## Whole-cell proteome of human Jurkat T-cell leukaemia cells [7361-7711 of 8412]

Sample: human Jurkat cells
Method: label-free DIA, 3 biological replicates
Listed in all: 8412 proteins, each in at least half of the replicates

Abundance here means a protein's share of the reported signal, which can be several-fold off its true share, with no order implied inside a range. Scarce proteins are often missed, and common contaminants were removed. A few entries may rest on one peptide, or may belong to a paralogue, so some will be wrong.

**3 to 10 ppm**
ALDH1L2; ANXA8; APOBEC3F; CEBPE; CFLAR; CLCN6; CORO2A; CTTNBP2NL; DLG5; DNAJC30; DPCD; DTX2; ENGASE.
ERMP1; FAAP100; FAM204A; FAM221A; FANCG; FCHO1; FZD6; FZR1; GEN1; GPC1; HASPIN; ICAM1; ICE1.
ITFG1; KHNYN; KLHL7; KMT5A; LEPROTL1; LIN52; LSM10; MAP9; MT1F; MTERF4; ORC1; PARVA; PTX3.
PVR; PYGL; SIRT3; SMIM8; SRGAP3; STRADA; TBL3; TMEM175; TMPPE; TNC; TPRN; TXNL4B; UBE3D.
UBR3; UBTD2; USP12; ZBTB44.

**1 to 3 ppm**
A0A2R8Y3M9 (Group XIIA secretory phospholipase A2); ABHD4; ADAMTS4; ADAT1; AFAP1; AFG1L; AGPAT2; ALDH7A1; ALS2; AMACR; AMOTL1; ANAPC11; ANGEL1; ANK3; ANO1; ANO10; AP4B1; AP4E1; AP4S1; AP5Z1.
APBA3; APEX2; APOBEC3G; ARHGAP31; ARHGEF16; ARPP21; AS3MT; ATF7IP; ATG14; ATG4A; ATG9A; B3GNTL1; B4GALT7; BACH1; BATF3; BCAR3; BLOC1S2; BST1; BTBD1; CAMKMT.
CARMIL1; CASZ1; CCDC186; CCDC28B; CCDC92; CCNE2; CCNYL1; CDC25B; CDC42BPB; CENPW; CEP120; CFI; CKMT1A; CLIP4; CMC4; COQ7; CPE; CPTP; CTDSP1; CTSH.
CTSL; CYP2U1; CYRIA; DAPP1; DCN; DCUN1D4; DEDD; DGKQ; DHRS11; DHRS13; DIP2A; DIPK2A; DNAJB9; DOCK5; DPP10; DVL1; DYNC2LI1; E2F7; ENTPD6; EPC2.
EPHA3; ETFRF1; EXT2; FAHD2B; FAM193A; FBXO30; FBXO9; FKBP10; FLVCR1; FOSL2; FOXO3B; FOXRED2; FRRS1; FZD7/FZD2; GALNT6; GIMAP2; GLT8D1; GPN2; GPR108; GRK3.
GTPBP2; GUCY1B1; HERPUD1; HERPUD2; HGF; HIGD1A; HMOX1; HOXB6; HPGDS; IFIT1; IFNGR1; IFT46; IFT80; IFT88; INPP4B; ISG20; ITGB1BP1; ITGB8; ITPRIPL1; JRK.
KBTBD6; KCTD15; KDM4C; KIF16B; KPNA5; KSR1; LETMD1; LGALS9B/LGALS9C; LMBR1; LPIN1; LPIN2; LRRC8E; MALSU1; MANEAL; MAOA; MARCHF6; MAST3; MED31; MEX3A; MFSD5.
MGRN1; MIGA1; MINK1; MLLT6; MNT; MTARC1; MTNAP1; MTO1; MTSS2; MXRA7; NAGLU; NATD1; NAV2; NCAM1; NCOA2; NDOR1; NEMP1; NKX3-1; NOS1; NPRL3.
NR2F6; NSD1; NUCB1; OSBPL1A; OSBPL5; OSCP1; P3H4; PARP12; PBLD; PCGF2; PCNX3; PCSK9; PEX16; PEX26; PHLDB3; PIEZO1; PIK3CB; PIK3CD; PIM2; PKIA.
PLA2G4A; PLA2G4B; PLCB1; PLEKHA5; PLEKHG3; PLIN2; PMS2P11; POC1A; POT1; PPM1E; PPP1R15B; PPP2R5B; PPRC1; RADIL; RALGPS2; RC3H1; RCC1L; REEP6; RGP1; RGS3.
RHPN2; RINL; RLF; RND3; RNF216; RNF8; RPP25; RUBCNL; RUFY2; SELENOO; SEMA4B; SEPTIN10; SETX; SGK3; SGSH; SH2B1; SH3BP4; SH3BP5L; SIPA1L3; SKA2.
SLC12A9; SLC18B1; SLC20A2; SLC25A14; SLC25A25; SLC25A30; SLC25A42; SLC27A3; SLC29A3; SLC31A1; SLC35E2B; SLC44A2; SLC5A3; SLC7A6; SLCO3A1; SMURF2; SNAPC1; SNX14; SNX16; SNX29.
SOX2; SPEG; SPG11; SPNS3; SPRYD7; SSH1; ST3GAL1; STARD4; SWSAP1; SYP; SZT2; TANC2; TBC1D25; TCEAL8; TCF4; TFAP2C; TGFB1; TGFBR2; THBS2; TLE1.
TMEM208; TMEM50A; TMEM9B; TMLHE; TMT1A; TMTC2; TNRC18; TOR2A; TRAF4; TRDMT1; TRIM36; TRIM38; TRIM47; TTC17; TTC31; TUBD1; UBE3B; UBOX5; ULBP3; USP46.
WDR35; WHR1; XPR1; ZBED5; ZBTB40; ZC2HC1A; ZC3H6; ZFYVE1; ZHX1-C8orf76/C8orf76; ZKSCAN4/ZKSCAN3; ZNF16; ZNF319; ZNF462; ZNF639; ZYG11B.